Plasmodium berghei PBANKA_1028300 – serine/threonine protein phosphatase PP1

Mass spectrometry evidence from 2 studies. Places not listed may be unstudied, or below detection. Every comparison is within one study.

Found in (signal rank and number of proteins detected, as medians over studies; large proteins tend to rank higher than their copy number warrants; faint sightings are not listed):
zygotes [#260 of 1200 (1 study)]

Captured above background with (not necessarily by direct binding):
anti-RFP pull-downs from Plasmodium berghei ANKA gametocytes; mCherry-PP1c pull-down vs wild-type control pull-down: 1000x (n=5)
immunoprecipitates from Plasmodium berghei ANKA parasites; tagged PbLRR1 pull-down vs parental control pull-down: 36x (n=3)
anti-RFP pull-downs from Plasmodium berghei ANKA schizonts; mCherry-PP1c pull-down vs wild-type control pull-down: 1300x (n=5)